prod Regulatory protein zeste in Drosophila melanogaster

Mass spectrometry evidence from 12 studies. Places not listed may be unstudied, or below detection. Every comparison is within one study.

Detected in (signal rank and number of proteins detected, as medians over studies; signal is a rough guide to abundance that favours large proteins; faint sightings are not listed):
larva [#1900 of 5000 (1 study)]
prepupa [#2400 of 6900 (1 study)]
S2R+ cells [#2100 of 4200 (1 study)]
head [#2600 of 5300 (3 studies, 1900 to 3100)]

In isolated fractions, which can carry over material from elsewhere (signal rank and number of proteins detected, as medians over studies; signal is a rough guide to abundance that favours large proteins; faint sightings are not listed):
embryo, nuclear matrix [#70 of 1300 (1 study)]
Kc167 cells, nucleus [#140 of 3600 (1 study)]
L2-4 cells, chromatin [#450 of 3400 (1 study)]
embryo, nucleus [#560 of 3600 (1 study)]
L2-4 cells, final pellet [#630 of 3300 (1 study)]

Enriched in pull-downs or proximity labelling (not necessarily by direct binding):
DNA pull-downs of in vitro assembled chromatin from Drosophila melanogaster embryo extract incubated with adult head nuclear extract; meta-loop anchor L34_A39 DNA vs control DNA pull-down: 30× (n=3)
DNA pull-downs of in vitro assembled chromatin from Drosophila melanogaster embryo extract incubated with adult head nuclear extract; meta-loop anchor L34_A42 DNA vs control DNA pull-down: 15× (n=3)
DNA pull-downs of in vitro assembled chromatin from Drosophila melanogaster embryo extract incubated with adult head nuclear extract; meta-loop anchor L24_A28 DNA vs control DNA pull-down: 21× (n=3)
DNA pull-downs of in vitro assembled chromatin from Drosophila melanogaster embryo extract incubated with adult head nuclear extract; meta-loop anchor L24_A32 DNA vs control DNA pull-down: 11× (n=3)
nuclear extracts of Drosophila S2 cells; hangover-FLAG anti-FLAG IP vs untagged control anti-FLAG IP: 16× (n=3)
nuclear extracts of Drosophila S2 cells; hangover-GFP anti-GFP IP vs untagged control anti-GFP IP: 13× (n=3)

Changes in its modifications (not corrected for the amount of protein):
K271 SUMOylation (diGly remnant on lysine) (Q7JNE1): ovaries of adult Drosophila melanogaster, Ni-affinity purified and K-GG enriched; 6xHis-SUMO-TR pull-down vs wild-type control pull-down: quantified only in His-SUMO (n=3)